**Human HFFF-TERT fibroblasts infected with vaccinia virus for 18 h versus mock-infected cells (1 to 272 of 545)**

HFFF-TERT cells are human fetal foreskin fibroblasts immortalized with telomerase. They were infected with the Western Reserve strain of vaccinia virus, a large DNA poxvirus that replicates in the cytoplasm, at high multiplicity. They were compared with mock-infected cells harvested at the same time. At 18 h the virus is in the late phase of infection.

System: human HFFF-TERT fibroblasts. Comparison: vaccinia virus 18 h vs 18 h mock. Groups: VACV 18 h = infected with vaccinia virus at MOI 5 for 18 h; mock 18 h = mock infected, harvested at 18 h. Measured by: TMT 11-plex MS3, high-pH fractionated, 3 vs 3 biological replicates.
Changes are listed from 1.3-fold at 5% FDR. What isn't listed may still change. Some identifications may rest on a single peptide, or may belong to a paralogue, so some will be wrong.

Of 8243 proteins compared, 185 were higher and 360 lower in “VACV 18 h” than in “mock 18 h”.

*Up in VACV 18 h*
OPG192 (Protein OPG192): 99-fold, 3/3 agree; OPG088 (Glutaredoxin-2): 89-fold, 3/3 agree; OPG166 (Protein OPG166): 74-fold, 3/3 agree; OPG072 (Probable FAD-linked sulfhydryl oxidase OPG072): 63-fold, 3/3 agree; OPG106 (Dual specificity protein phosphatase OPG106): 56-fold, 3/3 agree; VACWR148 (A-type inclusion protein A25): 54-fold, 3/3 agree; VACWR163 (Semaphorin-like protein A39): 53-fold, 3/3 agree; OPG147 (Virion membrane protein OPG147): 52-fold, 3/3 agree; OPG142 (Core protein OPG142): 50-fold, 3/3 agree; OPG114 (Core protein OPG114): 49-fold, 3/3 agree; OPG125 (Scaffold protein OPG125): 46-fold, 3/3 agree; OPG050 (Protein OPG050): 46-fold, 3/3 agree; OPG098 (Core protein VP8): 44-fold, 3/3 agree; OPG171 (Profilin): 43-fold, 3/3 agree; OPG162 (Protein OPG162): 43-fold, 3/3 agree; OPG097 (Protein OPG097): 41-fold, 3/3 agree; OPG084 (RNA helicase NPH-II): 40-fold, 3/3 agree; VACWR085 (Assembly protein G7): 40-fold, 3/3 agree; OPG108 (Envelope protein OPG108): 38-fold, 3/3 agree; OPG064 (Protein OPG064): 38-fold, 3/3 agree; OPG130 (39kDa core protein OPG130): 37-fold, 3/3 agree.
OPG077 (Telomere-binding protein OPG077): 37-fold, 3/3 agree; OPG112 (Late protein OPG112): 36-fold, 3/3 agree; OPG185 (Protein OPG185): 36-fold, 3/3 agree; OPG136 (Major core protein OPG136 precursor): 36-fold, 3/3 agree; OPG002 (Truncated CrmB protein): 36-fold, 3/3 agree; OPG201 (Interleukin-1-binding protein): 36-fold, 3/3 agree; OPG053 (Entry-fusion complex associated protein OPG083): 36-fold, 3/3 agree; OPG154 (Protein OPG154): 35-fold, 3/3 agree; OPG073 (Core protein OPG073): 35-fold, 3/3 agree; OPG062 (Phosphoprotein OPG062): 34-fold, 3/3 agree; OPG190 (Protein OPG190): 34-fold, 3/3 agree; OPG146 (Protein OPG146): 34-fold, 3/3 agree; OPG087 (Late transcription elongation factor OPG087): 34-fold, 3/3 agree; OPG188 (Poxin): 34-fold, 3/3 agree; OPG155 (Envelope protein OPG155): 33-fold, 3/3 agree; OPG135 (Virion membrane protein OPG135): 33-fold, 3/3 agree; OPG075 (Glutaredoxin-1): 33-fold, 3/3 agree; VACWR198 (Protein B17): 33-fold, 3/3 agree; OPG139 (Virion membrane protein OPG139): 32-fold, 3/3 agree; OPG057 (Envelope phospholipase OPG057): 32-fold, 3/3 agree; VACWR034 (Protein K3): 32-fold, 3/3 agree.
OPG161 (Protein OPG161): 31-fold, 3/3 agree; OPG137 (Protein OPG137): 31-fold, 3/3 agree; OPG109 (RNA polymerase-associated transcription-specificity factor RAP94): 31-fold, 3/3 agree; OPG054 (Serine/threonine-protein kinase 2): 31-fold, 3/3 agree; OPG133 (Early transcription factor 82 kDa subunit): 30-fold, 3/3 agree; OPG100 (Virion assembly protein OPG100): 30-fold, 3/3 agree; OPG102 (Cap-specific mRNA (nucleoside-2'-O-)-methyltransferase): 30-fold, 3/3 agree; OPG126 (Viral late gene transcription factor 2): 30-fold, 3/3 agree; OPG129 (Major core protein OPG129): 29-fold, 3/3 agree; OPG040 (Superinfection exclusion protein): 29-fold, 3/3 agree; OPG049 (Protein OPG049): 27-fold, 3/3 agree; OPG099 (Entry-fusion complex associated protein OPG095): 27-fold, 3/3 agree; OPG144 (Virion membrane protein OPG144 precursor): 27-fold, 3/3 agree; OPG175 (Cu-Zn superoxide dismutase-like protein OPG175): 26-fold, 3/3 agree; OPG149 (Resolvase OPG149): 26-fold, 2/2 agree; OPG085 (Metalloendopeptidase OPG085): 26-fold, 3/3 agree; OPG128 (Protein OPG128): 25-fold, 3/3 agree; OPG022 (Interleukin-18-binding protein): 24-fold, 3/3 agree; OPG035 (Protein OPG035): 24-fold, 3/3 agree; VACWR175 (Protein A49R): 24-fold, 3/3 agree; VACWR025 (Complement control protein C3): 24-fold, 3/3 agree.
OPG131 (DNA-directed RNA polymerase 19 kDa subunit): 23-fold, 3/3 agree; OPG083 (Core protease OPG083): 23-fold, 3/3 agree; VACWR010 (Protein C10): 23-fold, 3/3 agree; OPG105 (DNA-directed RNA polymerase 147 kDa polypeptide): 23-fold, 3/3 agree; OPG132 (Virion morphogenesis protein OPG132): 23-fold, 3/3 agree; OPG123 (Nucleoside triphosphatase I): 23-fold, 3/3 agree; OPG138 (25 kDa core protein OPG138): 22-fold, 3/3 agree; OPG110 (Late transcription elongation factor OPG110): 21-fold, 3/3 agree; OPG044 (Protein K7): 21-fold, 3/3 agree; OPG070 (Protein OPG070): 21-fold, 3/3 agree; OPG066 (DNA-directed RNA polymerase 30 kDa polypeptide): 21-fold, 3/3 agree; OPG173 (Protein OPG173): 21-fold, 3/3 agree; OPG151 (DNA-directed RNA polymerase 133 kDa polypeptide): 20-fold, 3/3 agree; OPG199 (Serine proteinase inhibitor 2): 20-fold, 3/3 agree; OPG093 (Late transcription factor 1): 20-fold, 3/3 agree; OPG118 (Early transcription factor 70 kDa subunit): 20-fold, 3/3 agree; OPG164 (Protein OPG164): 20-fold, 3/3 agree; VACWR020 (Protein C8): 20-fold, 3/3 agree; OPG094 (Entry-fusion complex protein OPG094): 19-fold, 3/3 agree; OPG157 (Protein OPG157): 19-fold, 2/2 agree; OPG124 (mRNA-capping enzyme regulatory subunit OPG124): 19-fold, 3/3 agree.
OPG145 (Transcript termination protein OPG145): 19-fold, 3/3 agree; OPG156 (DNA-directed RNA polymerase 35 kDa subunit): 18-fold, 3/3 agree; OPG046 (Deoxyuridine 5'-triphosphate nucleotidohydrolase): 18-fold, 3/3 agree; OPG159 (Protein OPG159): 18-fold, 3/3 agree; OPG052 (Protein OPG052): 17-fold, 3/3 agree; OPG113 (mRNA-capping enzyme catalytic subunit): 17-fold, 3/3 agree; OPG111 (DNA topoisomerase 1B): 17-fold, 3/3 agree; OPG30 (Protein OPG030): 17-fold, 3/3 agree; OPG090 (DNA-directed RNA polymerase 7 kDa subunit): 17-fold, 3/3 agree; OPG080 (Ribonucleoside-diphosphate reductase large subunit): 17-fold, 3/3 agree; OPG069 (Protein OPG069): 16-fold, 3/3 agree; OPG001 (Inactive chemokine-binding protein): 16-fold, 3/3 agree; OPG065 (RNA-binding protein OPG065): 16-fold, 3/3 agree; OPG063 (Poly(A) polymerase catalytic subunit): 16-fold, 3/3 agree; OPG117 (Uncoating factor OPG117): 16-fold, 3/3 agree; OPG103 (DNA-directed RNA polymerase 22 kDa subunit): 16-fold, 3/3 agree; OPG082 (Telomere-binding protein OPG082): 15-fold, 3/3 agree; OPG148 (DNA polymerase processivity factor component OPG148): 15-fold, 3/3 agree; OPG187 (B1 kinase): 15-fold, 3/3 agree; OPG160 (DNA packaging protein OPG160): 14-fold, 3/3 agree; OPG034 (Protein OPG034): 14-fold, 3/3 agree.
OPG191 (Protein OPG191): 14-fold, 3/3 agree; OPG071 (DNA polymerase): 14-fold, 3/3 agree; OPG068 (Protein OPG068): 14-fold, 3/3 agree; OPG091 (Protein OPG091): 13-fold, 2/2 agree; OPG198 (Pseudokinase OPG198): 13-fold, 3/3 agree; OPG153 (Envelop protein OPG153): 13-fold, 3/3 agree; OPG051 (Protein OPG051): 13-fold, 3/3 agree; OPG180 (DNA ligase): 13-fold, 3/3 agree; OPG209 (Protein OPG209): 13-fold, 2/2 agree; OPG079 (Protein OPG079): 13-fold, 3/3 agree; OPG127 (Viral late gene transcription factor 3): 13-fold, 3/3 agree; OPG101 (Thymidine kinase): 13-fold, 3/3 agree; OPG121 (mRNA-decapping protein OPG121): 13-fold, 2/2 agree; OPG104 (Protein OPG104): 12-fold, 3/3 agree; OPG200 (Protein OPG200): 12-fold, 3/3 agree; OPG042 (Virion nicking-joining enzyme): 12-fold, 3/3 agree; OPG208 (Serine proteinase inhibitor 1): 12-fold, 3/3 agree; OPG176 (Protein OPG176): 12-fold, 3/3 agree; OPG089 (Putative nuclease OPG089): 12-fold, 3/3 agree; OPG181 (Protein OPG181): 12-fold, 3/3 agree; OPG150 (Intermediate transcription factor 3 large subunit): 11-fold, 3/3 agree.
OPG037 (Inhibitor of Apoptosis OPG037): 11-fold, 3/3 agree; VACWR026 (Kelch repeat protein C2): 11-fold, 3/3 agree; OPG027 (Interferon antagonist OPG027): 10-fold, 3/3 agree; OPG143 (Virion membrane protein OPG143): 10-fold, 3/3 agree; OPG048 (Ribonucleoside-diphosphate reductase small chain): 10-fold, 3/3 agree; OPG119 (DNA-directed RNA polymerase 18 kDa subunit): 10-fold, 3/3 agree; OPG039 (Interferon antagonist OPG040): 9.9-fold, 3/3 agree; OPG045 (Apoptosis regulator OPG045): 9.8-fold, 3/3 agree; OPG163 (Protein OPG163): 9.6-fold, 3/3 agree; OPG056 (Protein OPG056): 9.4-fold, 3/3 agree.

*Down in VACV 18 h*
CITED2 (Cbp/p300-interacting transactivator 2): 7.5-fold, 2/2 agree; FBXO22 (F-box only protein 22): 7-fold, 3/3 agree; CST3 (Cystatin-C): 6.1-fold, 2/2 agree; ZFAND3 (AN1-type zinc finger protein 3): 6-fold, 3/3 agree; COL1A1 (Collagen alpha-1(I) chain): 5.7-fold, 3/3 agree; IFIT5 (Interferon-induced protein with tetratricopeptide repeats 5): 5.6-fold, 3/3 agree; SCD (Stearoyl-CoA desaturase): 5.4-fold, 3/3 agree; CREB3L2 (Cyclic AMP-responsive element-binding protein 3-like protein 2): 5.2-fold, 3/3 agree; AR (Androgen receptor): 4.8-fold, 3/3 agree; TWIST2 (Twist-related protein 2): 4.8-fold, 3/3 agree; PPDPF (Pancreatic progenitor cell differentiation and proliferation factor): 4.4-fold, 3/3 agree; FRMD6 (FERM domain-containing protein 6): 4.3-fold, 3/3 agree; SCAND1 (SCAN domain-containing protein 1): 4.2-fold, 3/3 agree.
EPB41L5 (Band 4.1-like protein 5): 4.2-fold, 3/3 agree; COL1A2 (Collagen alpha-2(I) chain): 4.1-fold, 3/3 agree; DAZAP2 (DAZ-associated protein 2): 4-fold, 3/3 agree; TMEM59 (Transmembrane protein 59): 4-fold, 3/3 agree; SPARC (SPARC): 3.9-fold, 3/3 agree; TP53 (Cellular tumor antigen p53): 3.8-fold, 3/3 agree; ZNF703 (Zinc finger protein 703): 3.8-fold, 3/3 agree; TIMP1 (Metalloproteinase inhibitor 1): 3.7-fold, 3/3 agree; RTL8C (Retrotransposon Gag-like protein 8C): 3.7-fold, 3/3 agree; HMGCR (3-hydroxy-3-methylglutaryl-coenzyme A reductase): 3.7-fold, 3/3 agree; CDKN1A (Cyclin-dependent kinase inhibitor 1): 3.7-fold, 3/3 agree; COL3A1 (Collagen alpha-1(III) chain): 3.6-fold, 3/3 agree; IFIT2 (Interferon-induced protein with tetratricopeptide repeats 2): 3.3-fold, 3/3 agree.
CDC25B (M-phase inducer phosphatase 2): 3.3-fold, 3/3 agree; IGFBP4 (Insulin-like growth factor-binding protein 4): 3.2-fold, 3/3 agree; LUM (Lumican): 3.2-fold, 3/3 agree; CYBA (Cytochrome b-245 light chain): 3.2-fold, 2/2 agree; TERT (Telomerase reverse transcriptase): 3.2-fold, 3/3 agree; COL5A2 (Collagen alpha-2(V) chain): 3.2-fold, 3/3 agree; GPC1 (Glypican-1): 3.1-fold, 3/3 agree; MRFAP1 (MORF4 family-associated protein 1): 3.1-fold, 3/3 agree; CKS2 (Cyclin-dependent kinases regulatory subunit 2): 3-fold, 2/2 agree; MAP4K2 (Mitogen-activated protein kinase kinase kinase kinase 2): 3-fold, 3/3 agree; APP (Amyloid-beta precursor protein): 3-fold, 3/3 agree; MXRA8 (Matrix remodeling-associated protein 8): 3-fold, 3/3 agree; ITM2C (Integral membrane protein 2C): 2.9-fold, 3/3 agree.
RARA (Retinoic acid receptor alpha): 2.9-fold, 2/2 agree; CKS1B (Cyclin-dependent kinases regulatory subunit 1): 2.9-fold, 3/3 agree; CXXC5 (CXXC-type zinc finger protein 5): 2.9-fold, 3/3 agree; HDAC5 (Histone deacetylase 5): 2.8-fold, 3/3 agree; CREB3L1 (Cyclic AMP-responsive element-binding protein 3-like protein 1): 2.8-fold, 3/3 agree; FSTL1 (Follistatin-related protein 1): 2.8-fold, 3/3 agree; ZER1 (Protein zer-1 homolog): 2.8-fold, 3/3 agree; EPHA4 (Ephrin type-A receptor 4): 2.7-fold, 3/3 agree; LAPTM4A (Lysosomal-associated transmembrane protein 4A): 2.7-fold, 3/3 agree; MAGED1 (Melanoma-associated antigen D1): 2.7-fold, 3/3 agree; AHR (Aryl hydrocarbon receptor): 2.7-fold, 3/3 agree; CDC42EP3 (Cdc42 effector protein 3): 2.7-fold, 3/3 agree; COL5A1 (Collagen alpha-1(V) chain): 2.7-fold, 3/3 agree.
GINM1 (Glycoprotein integral membrane protein 1): 2.7-fold, 3/3 agree; IGFBP7 (Insulin-like growth factor-binding protein 7): 2.6-fold, 3/3 agree; PCDHB8 (Protocadherin beta-8): 2.6-fold, 2/2 agree; TCF4 (Transcription factor 4): 2.6-fold, 3/3 agree; IFITM3 (Interferon-induced transmembrane protein 3): 2.6-fold, 3/3 agree; TRIM13 (E3 ubiquitin-protein ligase TRIM13): 2.6-fold, 2/2 agree; IFFO2 (Intermediate filament family orphan 2): 2.6-fold, 3/3 agree; SERF2 (Small EDRK-rich factor 2): 2.6-fold, 3/3 agree; MASP1 (Mannan-binding lectin serine protease 1): 2.6-fold, 3/3 agree; IFIT1 (Antiviral innate immune response effector IFIT1): 2.5-fold, 3/3 agree; PCOLCE (Procollagen C-endopeptidase enhancer 1): 2.5-fold, 3/3 agree; COL11A1 (Collagen alpha-1(XI) chain): 2.5-fold, 3/3 agree; TNFRSF1A (Tumor necrosis factor receptor superfamily member 1A): 2.5-fold, 3/3 agree.
SCRIB (Protein scribble homolog): 2.5-fold, 3/3 agree; XPA (DNA repair protein complementing XP-A cells): 2.5-fold, 3/3 agree; CALCOCO2 (Calcium-binding and coiled-coil domain-containing protein 2): 2.5-fold, 3/3 agree; GAS1 (Growth arrest-specific protein 1): 2.5-fold, 3/3 agree; SDC4 (Syndecan-4): 2.5-fold, 3/3 agree; ECM1 (Extracellular matrix protein 1): 2.5-fold, 3/3 agree; ITM2B (Integral membrane protein 2B): 2.5-fold, 3/3 agree; COL6A2 (Collagen alpha-2(VI) chain): 2.4-fold, 3/3 agree; TCHP (Trichoplein keratin filament-binding protein): 2.4-fold, 3/3 agree; CHCHD2 (Coiled-coil-helix-coiled-coil-helix domain-containing protein 2): 2.4-fold, 3/3 agree; HERPUD1 (Homocysteine-responsive endoplasmic reticulum-resident ubiquitin-like domain member 1 protein): 2.4-fold, 3/3 agree; STC2 (Stanniocalcin-2): 2.4-fold, 3/3 agree; OLFML3 (Olfactomedin-like protein 3): 2.4-fold, 3/3 agree.
NR3C1 (Glucocorticoid receptor): 2.4-fold, 3/3 agree; RASA2 (Ras GTPase-activating protein 2): 2.3-fold, 3/3 agree; ZFAND5 (AN1-type zinc finger protein 5): 2.3-fold, 3/3 agree; AXL (Tyrosine-protein kinase receptor UFO): 2.3-fold, 3/3 agree; CLSTN1 (Calsyntenin-1): 2.3-fold, 2/2 agree; EPHB2 (Ephrin type-B receptor 2): 2.3-fold, 3/3 agree; TCEAL7 (Transcription elongation factor A protein-like 7): 2.3-fold, 3/3 agree; SIPA1L2 (Signal-induced proliferation-associated 1-like protein 2): 2.3-fold, 2/2 agree; TMEM131L (Transmembrane protein 131-like): 2.3-fold, 3/3 agree; LOXL1 (Lysyl oxidase homolog 1): 2.3-fold, 3/3 agree; FGFR1 (Fibroblast growth factor receptor 1): 2.3-fold, 3/3 agree; IFFO1 (Non-homologous end joining factor IFFO1): 2.3-fold, 3/3 agree; TRIM5 (Tripartite motif-containing protein 5): 2.3-fold, 3/3 agree.
SDHAF2 (Succinate dehydrogenase assembly factor 2, mitochondrial): 2.2-fold, 3/3 agree; PDGFRL (Platelet-derived growth factor receptor-like protein): 2.2-fold, 2/2 agree; TNRC18 (Trinucleotide repeat-containing gene 18 protein): 2.2-fold, 3/3 agree; SPOCK1 (Testican-1): 2.2-fold, 3/3 agree; COA5 (Cytochrome c oxidase assembly factor 5): 2.2-fold, 3/3 agree; DCN (Decorin): 2.2-fold, 3/3 agree; TSEN34 (tRNA-splicing endonuclease subunit Sen34): 2.2-fold, 3/3 agree; NLGN1 (Neuroligin-1): 2.2-fold, 2/2 agree; RTF2 (Replication termination factor 2): 2.2-fold, 3/3 agree; SUSD5 (Sushi domain-containing protein 5): 2.2-fold, 3/3 agree; TXNIP (Thioredoxin-interacting protein): 2.2-fold, 3/3 agree; TSC22D3 (TSC22 domain family protein 3): 2.1-fold, 3/3 agree; EPHB4 (Ephrin type-B receptor 4): 2.1-fold, 3/3 agree.
IGFBP6 (Insulin-like growth factor-binding protein 6): 2.1-fold, 3/3 agree; AHRR (Aryl hydrocarbon receptor repressor): 2.1-fold, 2/2 agree; PRRX1 (Paired mesoderm homeobox protein 1): 2.1-fold, 3/3 agree; FADS2 (Acyl-CoA 6-desaturase): 2.1-fold, 3/3 agree; LOX (Protein-lysine 6-oxidase): 2.1-fold, 3/3 agree; CRIM1 (Cysteine-rich motor neuron 1 protein): 2.1-fold, 3/3 agree; COL12A1 (Collagen alpha-1(XII) chain): 2.1-fold, 3/3 agree; MLF2 (Myeloid leukemia factor 2): 2.1-fold, 2/2 agree; ZNFX1 (NFX1-type zinc finger-containing protein 1): 2.1-fold, 3/3 agree; LONP2 (Lon protease homolog 2, peroxisomal): 2.1-fold, 3/3 agree; TCF3 (Transcription factor E2-alpha): 2.1-fold, 3/3 agree; JDP2 (Jun dimerization protein 2): 2.1-fold, 2/2 agree; EFEMP1 (EGF-containing fibulin-like extracellular matrix protein 1): 2.1-fold, 3/3 agree.
CDR2 (Cerebellar degeneration-related protein 2): 2.1-fold, 3/3 agree; CTSL (Procathepsin L): 2.1-fold, 3/3 agree; EPHB3 (Ephrin type-B receptor 3): 2-fold, 3/3 agree; THBS2 (Thrombospondin-2): 2-fold, 3/3 agree; MTCL2 (Microtubule cross-linking factor 2): 2-fold, 3/3 agree; PEG10 (Retrotransposon-derived protein PEG10): 2-fold, 2/2 agree; ID1 (DNA-binding protein inhibitor ID-1): 2-fold, 3/3 agree; FOXP1 (Forkhead box protein P1): 2-fold, 3/3 agree; HDAC4 (Histone deacetylase 4): 2-fold, 3/3 agree; SDC1 (Syndecan-1): 2-fold, 3/3 agree; PDGFRA (Platelet-derived growth factor receptor alpha): 2-fold, 3/3 agree; IFIT3 (Interferon-induced protein with tetratricopeptide repeats 3): 2-fold, 3/3 agree; SOX6 (Transcription factor SOX-6): 2-fold, 3/3 agree.
CCDC85B (Coiled-coil domain-containing protein 85B): 2-fold, 3/3 agree; UBE2C (Ubiquitin-conjugating enzyme E2 C): 2-fold, 3/3 agree; CCBE1 (Collagen and calcium-binding EGF domain-containing protein 1): 2-fold, 2/2 agree; PHLDA3 (Pleckstrin homology-like domain family A member 3): 2-fold, 3/3 agree; RNF216 (E3 ubiquitin-protein ligase RNF216): 2-fold, 2/2 agree; FER (Tyrosine-protein kinase Fer): 2-fold, 3/3 agree.

Most of the increases are viral proteins, including late structural components such as core proteins, the scaffold protein and envelope proteins. Because these proteins are not present in mock cells, their fold changes are set by background signal and understate the true rise. Host proteins lower after infection include type I and III collagens, SPARC, lumican, the interferon-induced proteins IFIT2 and IFIT5, p53 and p21 (CDKN1A).